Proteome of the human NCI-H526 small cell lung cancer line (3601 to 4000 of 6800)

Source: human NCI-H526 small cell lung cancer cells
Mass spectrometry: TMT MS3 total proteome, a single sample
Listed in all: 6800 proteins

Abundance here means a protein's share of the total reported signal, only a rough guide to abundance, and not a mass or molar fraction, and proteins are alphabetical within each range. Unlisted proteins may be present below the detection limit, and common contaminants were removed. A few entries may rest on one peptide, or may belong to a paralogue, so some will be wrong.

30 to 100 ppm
AADAT – Kynurenine/alpha-aminoadipate aminotransferase, mitochondrial [Q8N5Z0]
AAK1 – AP2-associated protein kinase 1 [Q2M2I8]
AAR2 – Protein AAR2 homolog [Q9Y312]
ABCF3 – ATP-binding cassette sub-family F member 3 [Q9NUQ8]
ABHD11 – sn-1-specific diacylglycerol lipase ABHD11 [Q8NFV4]
ABI1 – Abl interactor 1 [Q8IZP0]
ABT1 – Activator of basal transcription 1 [Q9ULW3]
ACOT2 – Acyl-coenzyme A thioesterase 2, mitochondrial [P49753]
ACTR10 – Actin-related protein 10 [Q9NZ32]
ACTR3B – Actin-related protein 3B [Q9P1U1]
ADAM9 – Disintegrin and metalloproteinase domain-containing protein 9 [Q13443]
ADNP2 – Activity-dependent neuroprotector homeobox protein 2 [Q6IQ32]
ADPGK – ADP-dependent glucokinase [Q9BRR6]
AGTPBP1 – Cytosolic carboxypeptidase 1 [Q9UPW5]
ALG6 – Dolichyl pyrophosphate Man9GlcNAc2 alpha-1,3-glucosyltransferase [Q9Y672]
ALKBH8 – tRNA (carboxymethyluridine(34)-5-O)-methyltransferase ALKBH8 [Q96BT7]
ANAPC2 – Anaphase-promoting complex subunit 2 [Q9UJX6]
ANKZF1 – tRNA endonuclease ANKZF1 [Q9H8Y5]
AP4S1 – AP-4 complex subunit sigma-1 [Q9Y587]
APPL2 – DCC-interacting protein 13-beta [Q8NEU8]
ARFGAP1 – ADP-ribosylation factor GTPase-activating protein 1 [Q8N6T3]
ARG2 – Arginase-2, mitochondrial [P78540]
ARHGAP21 – Rho GTPase-activating protein 21 [Q5T5U3]
ARHGAP5 – Rho GTPase-activating protein 5 [Q13017]
ARHGEF6 – Rho guanine nucleotide exchange factor 6 [Q15052]
ARID4A – AT-rich interactive domain-containing protein 4A [P29374]
ARIH2 – E3 ubiquitin-protein ligase ARIH2 [O95376]
ARL14EP – ARL14 effector protein [Q8N8R7]
ARL2BP – ADP-ribosylation factor-like protein 2-binding protein [Q9Y2Y0]
ARMC8 – Armadillo repeat-containing protein 8 [Q8IUR7]
ASAP1 – Arf-GAP with SH3 domain, ANK repeat and PH domain-containing protein 1 [Q9ULH1]
ASL – Argininosuccinate lyase [P04424]
ATG4C – Cysteine protease ATG4C [Q96DT6]
ATG9A – Autophagy-related protein 9A [Q7Z3C6]
ATPAF1 – ATP synthase mitochondrial F1 complex assembly factor 1 [Q5TC12]
BAX – Apoptosis regulator BAX [Q07812]
BCKDHA – 2-oxoisovalerate dehydrogenase subunit alpha, mitochondrial [P12694]
BCL7A – B-cell CLL/lymphoma 7 protein family member A [Q4VC05]
BCL7C – B-cell CLL/lymphoma 7 protein family member C [Q8WUZ0]
BCR – Breakpoint cluster region protein [P11274]
BCS1L – Mitochondrial chaperone BCS1 [Q9Y276]
BECN1 – Beclin-1 [Q14457]
BEND3 – BEN domain-containing protein 3 [Q5T5X7]
BLOC1S4 – Biogenesis of lysosome-related organelles complex 1 subunit 4 [Q9NUP1]
BLOC1S6 – Biogenesis of lysosome-related organelles complex 1 subunit 6 [Q9UL45]
BRF1 – Transcription factor IIIB 90 kDa subunit [Q92994]
BRMS1 – Breast cancer metastasis-suppressor 1 [Q9HCU9]
BRSK2 – Serine/threonine-protein kinase BRSK2 [Q8IWQ3]
BSDC1 – BSD domain-containing protein 1 [Q9NW68]
BUD23 – 18S rRNA (guanine-N(7))-methyltransferase [O43709]
C2CD4C – C2 calcium-dependent domain-containing protein 4C [Q8TF44]
C2orf69 – Mitochondrial protein C2orf69 [Q8N8R5]
C5orf34 – Uncharacterized protein C5orf34 [Q96MH7]
CACTIN – Splicing factor Cactin [Q8WUQ7]
CADPS – Calcium-dependent secretion activator 1 [Q9ULU8]
CAMKV – CaM kinase-like vesicle-associated protein [Q8NCB2]
CANT1 – Soluble calcium-activated nucleotidase 1 [Q8WVQ1]
CAPN5 – Calpain-5 [O15484]
CBLL1 – E3 ubiquitin-protein ligase Hakai [Q75N03]
CCDC137 – Coiled-coil domain-containing protein 137 [Q6PK04]
CCDC191 – Coiled-coil domain-containing protein 191 [Q8NCU4]
CCDC85C – Coiled-coil domain-containing protein 85C [A6NKD9]
CCDC90B – Coiled-coil domain-containing protein 90B, mitochondrial [Q9GZT6]
CCN3 – CCN family member 3 [P48745]
CD46 – Membrane cofactor protein [P15529]
CDCA7L – Cell division cycle-associated 7-like protein [Q96GN5]
CDCA8 – Borealin [Q53HL2]
CEPT1 – Choline/ethanolaminephosphotransferase 1 [Q9Y6K0]
CHCHD2 – Coiled-coil-helix-coiled-coil-helix domain-containing protein 2 [Q9Y6H1]
CIAO2B – Cytosolic iron-sulfur assembly component 2B [Q9Y3D0]
CINP – Cyclin-dependent kinase 2-interacting protein [Q9BW66]
CKM – Creatine kinase M-type [P06732]
CLRN3 – Clarin-3 [Q8NCR9]
CLYBL – Citramalyl-CoA lyase, mitochondrial [Q8N0X4]
COA1 – Cytochrome c oxidase assembly factor 1 homolog [Q9GZY4]
COPS5 – COP9 signalosome complex subunit 5 [Q92905]
COX17 – Cytochrome c oxidase copper chaperone [Q14061]
CPNE2 – Copine-2 [Q96FN4]
CSNK1E – Casein kinase I isoform epsilon [P49674]
CTTNBP2NL – CTTNBP2 N-terminal-like protein [Q9P2B4]
D2HGDH – D-2-hydroxyglutarate dehydrogenase, mitochondrial [Q8N465]
DCTN4 – Dynactin subunit 4 [Q9UJW0]
DDX59 – Probable ATP-dependent RNA helicase DDX59 [Q5T1V6]
DECR2 – Peroxisomal 2,4-dienoyl-CoA reductase [(3E)-enoyl-CoA-producing] [Q9NUI1]
DENND10 – DENN domain-containing protein 10 [Q8TCE6]
DGCR8 – Microprocessor complex subunit DGCR8 [Q8WYQ5]
DHRS11 – Dehydrogenase/reductase SDR family member 11 [Q6UWP2]
DHX35 – Probable ATP-dependent RNA helicase DHX35 [Q9H5Z1]
DIAPH2 – Protein diaphanous homolog 2 [O60879]
DMAP1 – DNA methyltransferase 1-associated protein 1 [Q9NPF5]
DNPEP – Aspartyl aminopeptidase [Q9ULA0]
DNPH1 – 5-hydroxymethyl-dUMP N-hydrolase [O43598]
DPCD – Protein DPCD [Q9BVM2]
DPM1 – Dolichol-phosphate mannosyltransferase subunit 1 [O60762]
DPY30 – Protein dpy-30 homolog [Q9C005]
DSCC1 – Sister chromatid cohesion protein DCC1 [Q9BVC3]
ECSIT – Evolutionarily conserved signaling intermediate in Toll pathway, mitochondrial [Q9BQ95]
EEF1AKMT1 – EEF1A lysine methyltransferase 1 [Q8WVE0]
EIF4ENIF1 – Eukaryotic translation initiation factor 4E transporter [Q9NRA8]
ELOVL1 – Very long chain fatty acid elongase 1 [Q9BW60]
EMC2 – ER membrane protein complex subunit 2 [Q15006]
ERGIC2 – Endoplasmic reticulum-Golgi intermediate compartment protein 2 [Q96RQ1]
ETV6 – Transcription factor ETV6 [P41212]
EXOSC1 – Exosome complex component CSL4 [Q9Y3B2]
EZH1 – Histone-lysine N-methyltransferase EZH1 [Q92800]
FAAH – Fatty-acid amide hydrolase 1 [O00519]
FAM117B – Protein FAM117B [Q6P1L5]
FAM118B – Protein FAM118B [Q9BPY3]
FAM177A1 – Protein FAM177A1 [Q8N128]
FAM76A – Protein FAM76A [Q8TAV0]
FARP2 – FERM, ARHGEF and pleckstrin domain-containing protein 2 [O94887]
FBXL18 – F-box/LRR-repeat protein 18 [Q96ME1]
FCHO2 – F-BAR domain only protein 2 [Q0JRZ9]
FHL2 – Four and a half LIM domains protein 2 [Q14192]
FUCA1 – Tissue alpha-L-fucosidase [P04066]
GAB2 – GRB2-associated-binding protein 2 [Q9UQC2]
GAMT – Guanidinoacetate N-methyltransferase [Q14353]
GBE1 – 1,4-alpha-glucan-branching enzyme [Q04446]
GCA – Grancalcin [P28676]
GCC1 – GRIP and coiled-coil domain-containing protein 1 [Q96CN9]
GDE1 – Glycerophosphodiester phosphodiesterase 1 [Q9NZC3]
GIPC1 – PDZ domain-containing protein GIPC1 [O14908]
GLTP – Glycolipid transfer protein [Q9NZD2]
GMEB1 – Glucocorticoid modulatory element-binding protein 1 [Q9Y692]
GNA12 – Guanine nucleotide-binding protein subunit alpha-12 [Q03113]
GNE – Bifunctional UDP-N-acetylglucosamine 2-epimerase/N-acetylmannosamine kinase [Q9Y223]
GOSR1 – Golgi SNAP receptor complex member 1 [O95249]
GPX7 – Glutathione peroxidase 7 [Q96SL4]
GSPT2 – Eukaryotic peptide chain release factor GTP-binding subunit ERF3B [Q8IYD1]
GSTT2B – Glutathione S-transferase theta-2B [P0CG30]
GXYLT2 – Glucoside xylosyltransferase 2 [A0PJZ3]
HACL1 – 2-hydroxyacyl-CoA lyase 1 [Q9UJ83]
HAUS2 – HAUS augmin-like complex subunit 2 [Q9NVX0]
HEATR5B – HEAT repeat-containing protein 5B [Q9P2D3]
HEMK2 – Methyltransferase HEMK2 [Q9Y5N5]
HIF1AN – Hypoxia-inducible factor 1-alpha inhibitor [Q9NWT6]
HIRA – Protein HIRA [P54198]
HMG20B – SWI/SNF-related matrix-associated actin-dependent regulator of chromatin subfamily E member 1-related [Q9P0W2]
HNRNPH2 – Heterogeneous nuclear ribonucleoprotein H2 [P55795]
HPCA – Neuron-specific calcium-binding protein hippocalcin [P84074]
HSD17B7 – 3-keto-steroid reductase/17-beta-hydroxysteroid dehydrogenase 7 [P56937]
IBA57 – Iron-sulfur cluster assembly factor IBA57, mitochondrial [Q5T440]
IFIT5 – Interferon-induced protein with tetratricopeptide repeats 5 [Q13325]
IFT80 – Intraflagellar transport protein 80 homolog [Q9P2H3]
INPP5F – Phosphatidylinositide phosphatase SAC2 [Q9Y2H2]
INTS10 – Integrator complex subunit 10 [Q9NVR2]
INTS15 – Integrator complex subunit 15 [Q96N11]
INTS2 – Integrator complex subunit 2 [Q9H0H0]
INTS7 – Integrator complex subunit 7 [Q9NVH2]
IRAK1 – Interleukin-1 receptor-associated kinase 1 [P51617]
ITPK1 – Inositol-tetrakisphosphate 1-kinase [Q13572]
JMJD7 – Bifunctional peptidase and (3S)-lysyl hydroxylase JMJD7 [P0C870]
KAT6A – Histone acetyltransferase KAT6A [Q92794]
KAT6B – Histone acetyltransferase KAT6B [Q8WYB5]
KDM4B – Lysine-specific demethylase 4B [O94953]
KHDC4 – KH homology domain-containing protein 4 [Q7Z7F0]
KIDINS220 – Kinase D-interacting substrate of 220 kDa [Q9ULH0]
KIF16B – Kinesin-like protein KIF16B [Q96L93]
KIF3B – Kinesin-like protein KIF3B [O15066]
KLC2 – Kinesin light chain 2 [Q9H0B6]
KRTCAP2 – Dolichyl-diphosphooligosaccharide--protein glycosyltransferase subunit KCP2 [Q8N6L1]
KSR1 – Kinase suppressor of Ras 1 [Q8IVT5]
LANCL2 – LanC-like protein 2 [Q9NS86]
LCORL – Ligand-dependent nuclear receptor corepressor-like protein [Q8N3X6]
LDB1 – LIM domain-binding protein 1 [Q86U70]
LEMD2 – LEM domain-containing protein 2 [Q8NC56]
LIMK2 – LIM domain kinase 2 [P53671]
LIN7C – Protein lin-7 homolog C [Q9NUP9]
LNPEP – Leucyl-cystinyl aminopeptidase [Q9UIQ6]
LONP2 – Lon protease homolog 2, peroxisomal [Q86WA8]
LRCH3 – DISP complex protein LRCH3 [Q96II8]
LRIF1 – Ligand-dependent nuclear receptor-interacting factor 1 [Q5T3J3]
LRP5 – Low-density lipoprotein receptor-related protein 5 [O75197]
LRRC58 – Leucine-rich repeat-containing protein 58 [Q96CX6]
LSM3 – U6 snRNA-associated Sm-like protein LSm3 [P62310]
LSM4 – U6 snRNA-associated Sm-like protein LSm4 [Q9Y4Z0]
LYRM2 – LYR motif-containing protein 2 [Q9NU23]
LYRM4 – LYR motif-containing protein 4 [Q9HD34]
LZTS2 – Leucine zipper putative tumor suppressor 2 [Q9BRK4]
MAGED1 – Melanoma-associated antigen D1 [Q9Y5V3]
MAOA – Amine oxidase [flavin-containing] A [P21397]
MAP2K4 – Dual specificity mitogen-activated protein kinase kinase 4 [P45985]
MAP2K6 – Dual specificity mitogen-activated protein kinase kinase 6 [P52564]
MAP3K7 – Mitogen-activated protein kinase kinase kinase 7 [O43318]
MAP7D1 – MAP7 domain-containing protein 1 [Q3KQU3]
MARCHF5 – E3 ubiquitin-protein ligase MARCHF5 [Q9NX47]
MARF1 – Meiosis regulator and mRNA stability factor 1 [Q9Y4F3]
MBP – Myelin basic protein [P02686]
MCRS1 – Microspherule protein 1 [Q96EZ8]
MCUR1 – Mitochondrial calcium uniporter regulator 1 [Q96AQ8]
MED12 – Mediator of RNA polymerase II transcription subunit 12 [Q93074]
MED18 – Mediator of RNA polymerase II transcription subunit 18 [Q9BUE0]
MED28 – Mediator of RNA polymerase II transcription subunit 28 [Q9H204]
METTL2B – tRNA N(3)-cytidine methyltransferase METTL2B [Q6P1Q9]
MICOS13 – MICOS complex subunit MIC13 [Q5XKP0]
MIEF1 – Mitochondrial dynamics protein MIEF1 [Q9NQG6]
MMGT1 – ER membrane protein complex subunit 5 [Q8N4V1]
MMTAG2 – Multiple myeloma tumor-associated protein 2 [Q9BU76]
MPDZ – Multiple PDZ domain protein [O75970]
MPP2 – MAGUK p55 subfamily member 2 [Q14168]
MRM3 – rRNA methyltransferase 3, mitochondrial [Q9HC36]
MRPL17 – Large ribosomal subunit protein bL17m [Q9NRX2]
MRPL51 – Large ribosomal subunit protein mL51 [Q4U2R6]
MRPL54 – Large ribosomal subunit protein mL54 [Q6P161]
MRPS16 – Small ribosomal subunit protein bS16m [Q9Y3D3]
MRPS18A – Large ribosomal subunit protein mL66 [Q9NVS2]
MRPS23 – Small ribosomal subunit protein mS23 [Q9Y3D9]
MRTFB – Myocardin-related transcription factor B [Q9ULH7]
MT-ATP6 – ATP synthase F(0) complex subunit a [P00846]
MT-CO2 – Cytochrome c oxidase subunit 2 [P00403]
MTCL1 – Microtubule cross-linking factor 1 [Q9Y4B5]
MTMR1 – Phosphatidylinositol-3-phosphate phosphatase MTMR1 [Q13613]
MTMR9 – Myotubularin-related protein 9 [Q96QG7]
MTX3 – Metaxin-3 [Q5HYI7]
MUC1 – Mucin-1 [P15941]
MYD88 – Myeloid differentiation primary response protein MyD88 [Q99836]
NAA30 – N-alpha-acetyltransferase 30 [Q147X3]
NAB1 – NGFI-A-binding protein 1 [Q13506]
NAGK – N-acetyl-D-glucosamine kinase [Q9UJ70]
NANP – N-acylneuraminate-9-phosphatase [Q8TBE9]
NBEA – Neurobeachin [Q8NFP9]
NCKIPSD – NCK-interacting protein with SH3 domain [Q9NZQ3]
NDUFAF3 – NADH dehydrogenase [ubiquinone] 1 alpha subcomplex assembly factor 3 [Q9BU61]
NDUFAF5 – Arginine-hydroxylase NDUFAF5, mitochondrial [Q5TEU4]
NEDD4L – E3 ubiquitin-protein ligase NEDD4-like [Q96PU5]
NEK3 – Serine/threonine-protein kinase Nek3 [P51956]
NEPRO – Nucleolus and neural progenitor protein [Q6NW34]
NFX1 – Transcriptional repressor NF-X1 [Q12986]
NME3 – Nucleoside diphosphate kinase 3 [Q13232]
NMNAT3 – Nicotinamide/nicotinic acid mononucleotide adenylyltransferase 3 [Q96T66]
NOM1 – Nucleolar MIF4G domain-containing protein 1 [Q5C9Z4]
NRF1 – Nuclear respiratory factor 1 [Q16656]
NSMCE1 – Non-structural maintenance of chromosomes element 1 homolog [Q8WV22]
NSUN5 – 28S rRNA (cytosine-C(5))-methyltransferase [Q96P11]
NT5DC1 – 5'-nucleotidase domain-containing protein 1 [Q5TFE4]
NT5DC2 – 5'-nucleotidase domain-containing protein 2 [Q9H857]
NUBP2 – Cytosolic Fe-S cluster assembly factor NUBP2 [Q9Y5Y2]
NUP42 – Nucleoporin NUP42 [O15504]
NUP88 – Nuclear pore complex protein Nup88 [Q99567]
NXT1 – NTF2-related export protein 1 [Q9UKK6]
PACS1 – Phosphofurin acidic cluster sorting protein 1 [Q6VY07]
PALS1 – Protein PALS1 [Q8N3R9]
PAM – Peptidyl-glycine alpha-amidating monooxygenase [P19021]
PANK4 – 4'-phosphopantetheine phosphatase [Q9NVE7]
PARG – Poly(ADP-ribose) glycohydrolase [Q86W56]
PARL – Presenilin-associated rhomboid-like protein, mitochondrial [Q9H300]
PATL1 – Protein PAT1 homolog 1 [Q86TB9]
PCBD2 – Pterin-4-alpha-carbinolamine dehydratase 2 [Q9H0N5]
PCYOX1L – Prenylcysteine oxidase 1-like [Q8NBM8]
PDCL – Phosducin-like protein [Q13371]
PDP1 – [Pyruvate dehydrogenase [acetyl-transferring]]-phosphatase 1, mitochondrial [Q9P0J1]
PDZRN3 – E3 ubiquitin-protein ligase PDZRN3 [Q9UPQ7]
PEAK1 – Inactive tyrosine-protein kinase PEAK1 [Q9H792]
PEX11B – Peroxisomal membrane protein 11B [O96011]
PGS1 – CDP-diacylglycerol--glycerol-3-phosphate 3-phosphatidyltransferase, mitochondrial [Q32NB8]
PHF21A – PHD finger protein 21A [Q96BD5]
PKNOX1 – Homeobox protein PKNOX1 [P55347]
PLEKHF2 – Pleckstrin homology domain-containing family F member 2 [Q9H8W4]
PLEKHG5 – Pleckstrin homology domain-containing family G member 5 [O94827]
PLXNA1 – Plexin-A1 [Q9UIW2]
PNPLA2 – Patatin-like phospholipase domain-containing protein 2 [Q96AD5]
POGK – Pogo transposable element with KRAB domain [Q9P215]
POLA2 – DNA polymerase alpha subunit B [Q14181]
POLI – DNA polymerase iota [Q9UNA4]
POM121 – Nuclear envelope pore membrane protein POM 121 [Q96HA1]
POMP – Proteasome maturation protein [Q9Y244]
POP4 – Ribonuclease P protein subunit p29 [O95707]
PPAN – Suppressor of SWI4 1 homolog [Q9NQ55]
PRAMEF20 – PRAME family member 20 [Q5VT98]
PRKAB1 – 5'-AMP-activated protein kinase subunit beta-1 [Q9Y478]
PRKCE – Protein kinase C epsilon type [Q02156]
PRKCI – Protein kinase C iota type [P41743]
PRORP – Mitochondrial ribonuclease P catalytic subunit [O15091]
PSMD8 – 26S proteasome non-ATPase regulatory subunit 8 [P48556]
PSMG1 – Proteasome assembly chaperone 1 [O95456]
PTCD1 – Pentatricopeptide repeat-containing protein 1, mitochondrial [O75127]
PTPMT1 – Phosphatidylglycerophosphatase and protein-tyrosine phosphatase 1 [Q8WUK0]
PTPN2 – Tyrosine-protein phosphatase non-receptor type 2 [P17706]
PURA – Transcriptional activator protein Pur-alpha [Q00577]
PYCARD – Apoptosis-associated speck-like protein containing a CARD [Q9ULZ3]
QRSL1 – Glutamyl-tRNA(Gln) amidotransferase subunit A, mitochondrial [Q9H0R6]
QSOX2 – Sulfhydryl oxidase 2 [Q6ZRP7]
RAB12 – Ras-related protein Rab-12 [Q6IQ22]
RAB24 – Ras-related protein Rab-24 [Q969Q5]
RAB9B – Ras-related protein Rab-9B [Q9NP90]
RAD51AP1 – RAD51-associated protein 1 [Q96B01]
RANBP6 – Ran-binding protein 6 [O60518]
RAPGEF6 – Rap guanine nucleotide exchange factor 6 [Q8TEU7]
RASA2 – Ras GTPase-activating protein 2 [Q15283]
RASA3 – Ras GTPase-activating protein 3 [Q14644]
RBM19 – Probable RNA-binding protein 19 [Q9Y4C8]
RBM33 – RNA-binding protein 33 [Q96EV2]
RBM7 – RNA-binding protein 7 [Q9Y580]
REEP4 – Receptor expression-enhancing protein 4 [Q9H6H4]
REXO4 – RNA exonuclease 4 [Q9GZR2]
RFXAP – Regulatory factor X-associated protein [O00287]
RIOX2 – Ribosomal oxygenase 2 [Q8IUF8]
RNF113A – E3 ubiquitin-protein ligase RNF113A [O15541]
RNF126 – E3 ubiquitin-protein ligase RNF126 [Q9BV68]
RNF2 – E3 ubiquitin-protein ligase RING2 [Q99496]
ROMO1 – Reactive oxygen species modulator 1 [P60602]
RPLP1 – Large ribosomal subunit protein P1 [P05386]
RPS6KA3 – Ribosomal protein S6 kinase alpha-3 [P51812]
RPUSD3 – Mitochondrial mRNA pseudouridine synthase RPUSD3 [Q6P087]
RRP8 – Ribosomal RNA-processing protein 8 [O43159]
RSL24D1 – Probable ribosome biogenesis protein RLP24 [Q9UHA3]
RWDD1 – RWD domain-containing protein 1 [Q9H446]
RWDD4 – RWD domain-containing protein 4 [Q6NW29]
SAMD9 – Sterile alpha motif domain-containing protein 9 [Q5K651]
SAP30L – Histone deacetylase complex subunit SAP30L [Q9HAJ7]
SATB1 – DNA-binding protein SATB1 [Q01826]
SBF1 – Myotubularin-related protein 5 [O95248]
SEC61B – Protein transport protein Sec61 subunit beta [P60468]
SENP1 – Sentrin-specific protease 1 [Q9P0U3]
SEZ6L – Seizure 6-like protein [Q9BYH1]
SFXN3 – Sideroflexin-3 [Q9BWM7]
SIK3 – Serine/threonine-protein kinase SIK3 [Q9Y2K2]
SKA3 – Spindle and kinetochore-associated protein 3 [Q8IX90]
SLC27A4 – Long-chain fatty acid transport protein 4 [Q6P1M0]
SLC29A1 – Equilibrative nucleoside transporter 1 [Q99808]
SLC35A1 – CMP-sialic acid transporter [P78382]
SLC38A1 – Sodium-coupled neutral amino acid symporter 1 [Q9H2H9]
SLFN11 – Schlafen family member 11 [Q7Z7L1]
SLMAP – Sarcolemmal membrane-associated protein [Q14BN4]
SLX9 – Ribosome biogenesis protein SLX9 homolog [Q9NSI2]
SMPDL3B – Acid sphingomyelinase-like phosphodiesterase 3b [Q92485]
SMYD3 – Histone-lysine N-methyltransferase SMYD3 [Q9H7B4]
SNAP23 – Synaptosomal-associated protein 23 [O00161]
SNTB2 – Beta-2-syntrophin [Q13425]
SNX8 – Sorting nexin-8 [Q9Y5X2]
SOD2 – Superoxide dismutase [Mn], mitochondrial [P04179]
SP1 – Transcription factor Sp1 [P08047]
SP3 – Transcription factor Sp3 [Q02447]
SPINT2 – Kunitz-type protease inhibitor 2 [O43291]
SPN – Leukosialin [P16150]
SPTLC2 – Serine palmitoyltransferase 2 [O15270]
SS18L1 – Calcium-responsive transactivator [O75177]
SSU72 – RNA polymerase II subunit A C-terminal domain phosphatase SSU72 [Q9NP77]
STAT5A – Signal transducer and activator of transcription 5A [P42229]
STAT6 – Signal transducer and activator of transcription 6 [P42226]
STK25 – Serine/threonine-protein kinase 25 [O00506]
STUB1 – E3 ubiquitin-protein ligase CHIP [Q9UNE7]
STX16 – Syntaxin-16 [O14662]
SUMF2 – Inactive C-alpha-formylglycine-generating enzyme 2 [Q8NBJ7]
SUN2 – SUN domain-containing protein 2 [Q9UH99]
SUZ12 – Polycomb protein SUZ12 [Q15022]
SVIP – Small VCP/p97-interacting protein [Q8NHG7]
SYNJ2BP – Synaptojanin-2-binding protein [P57105]
SYVN1 – E3 ubiquitin-protein ligase synoviolin [Q86TM6]
TADA2B – Transcriptional adapter 2-beta [Q86TJ2]
TBC1D2B – TBC1 domain family member 2B [Q9UPU7]
TBC1D8B – TBC1 domain family member 8B [Q0IIM8]
TBC1D9B – TBC1 domain family member 9B [Q66K14]
TBL2 – Transducin beta-like protein 2 [Q9Y4P3]
TFB1M – Dimethyladenosine transferase 1, mitochondrial [Q8WVM0]
TIMM10B – Mitochondrial import inner membrane translocase subunit Tim10 B [Q9Y5J6]
TIMM21 – Mitochondrial import inner membrane translocase subunit Tim21 [Q9BVV7]
TIMM29 – Mitochondrial import inner membrane translocase subunit Tim29 [Q9BSF4]
TMED1 – Transmembrane emp24 domain-containing protein 1 [Q13445]
TMEM201 – Transmembrane protein 201 [Q5SNT2]
TMX4 – Thioredoxin-related transmembrane protein 4 [Q9H1E5]
TOP3A – DNA topoisomerase 3-alpha [Q13472]
TOR1AIP2 – Torsin-1A-interacting protein 2 [Q8NFQ8]
TRAF6 – TNF receptor-associated factor 6 [Q9Y4K3]
TTC21B – Tetratricopeptide repeat protein 21B [Q7Z4L5]
TTC5 – Tetratricopeptide repeat protein 5 [Q8N0Z6]
UBL3 – Ubiquitin-like protein 3 [O95164]
UBR2 – E3 ubiquitin-protein ligase UBR2 [Q8IWV8]
UBXN6 – UBX domain-containing protein 6 [Q9BZV1]
UEVLD – Ubiquitin-conjugating enzyme E2 variant 3 [Q8IX04]
UFM1 – Ubiquitin-fold modifier 1 [P61960]
USP13 – Ubiquitin carboxyl-terminal hydrolase 13 [Q92995]
UXT – Protein UXT [Q9UBK9]
VPS16 – Vacuolar protein sorting-associated protein 16 homolog [Q9H269]
VPS53 – Vacuolar protein sorting-associated protein 53 homolog [Q5VIR6]
VTI1B – Vesicle transport through interaction with t-SNAREs homolog 1B [Q9UEU0]
VWA5A – von Willebrand factor A domain-containing protein 5A [O00534]
WASF2 – Actin-binding protein WASF2 [Q9Y6W5]
WASHC4 – WASH complex subunit 4 [Q2M389]
WDR4 – tRNA (guanine-N(7)-)-methyltransferase non-catalytic subunit WDR4 [P57081]
WDR45B – WD repeat domain phosphoinositide-interacting protein 3 [Q5MNZ6]
WDR5 – WD repeat-containing protein 5 [P61964]
WDR74 – WD repeat-containing protein 74 [Q6RFH5]
WDR77 – Methylosome protein WDR77 [Q9BQA1]
WRAP73 – WD repeat-containing protein WRAP73 [Q9P2S5]
XPA – DNA repair protein complementing XP-A cells [P23025]
XPNPEP3 – Xaa-Pro aminopeptidase 3 [Q9NQH7]
YIF1A – Protein YIF1A [O95070]
ZBED1 – E3 SUMO-protein ligase ZBED1 [O96006]
ZC3HC1 – Zinc finger C3HC-type protein 1 [Q86WB0]
ZDHHC2 – Palmitoyltransferase ZDHHC2 [Q9UIJ5]
ZFYVE21 – Zinc finger FYVE domain-containing protein 21 [Q9BQ24]
ZNF146 – Zinc finger protein OZF [Q15072]
ZNF22 – Zinc finger protein 22 [P17026]
ZNF292 – Zinc finger protein 292 [O60281]
ZNF428 – Zinc finger protein 428 [Q96B54]
ZNF740 – Zinc finger protein 740 [Q8NDX6]
ZNF787 – Zinc finger protein 787 [Q6DD87]
ZNF800 – Zinc finger protein 800 [Q2TB10]
ZZEF1 – Zinc finger ZZ-type and EF-hand domain-containing protein 1 [O43149]